**Single-pass membrane and coiled-coil domain-containing protein 3 (Smco3), Mus musculus [Q8BQM7]**

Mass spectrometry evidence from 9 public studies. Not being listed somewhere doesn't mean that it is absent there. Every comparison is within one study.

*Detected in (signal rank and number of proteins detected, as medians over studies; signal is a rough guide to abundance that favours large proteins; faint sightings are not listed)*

• lens fiber cells | #580 of 2300 (1 study)
• lens | #880 of 3100 (2 studies, 820 to 950)
• sciatic nerve | #2900 of 6700 (4 studies, 1400 to 4400)
• dorsal root ganglion | #4300 of 7600 (2 studies, 1900 to 6600)

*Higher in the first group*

• whole lenses of postnatal day 1 C57BL/6J mice vs whole lenses of embryonic day 15.5 C57BL/6J mice; postnatal day 1 vs embryonic day 15.5, wild type: 1.7× (n=3)

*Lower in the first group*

• whole lenses of postnatal day 1 C57BL/6J mice; K6W-Ub transgenic vs wild type, at postnatal day 1: 2.2× (n=3)
• sciatic nerve of C57BL/6J mice; 14-week-old vs 4-week-old females: 1.9× (n=3)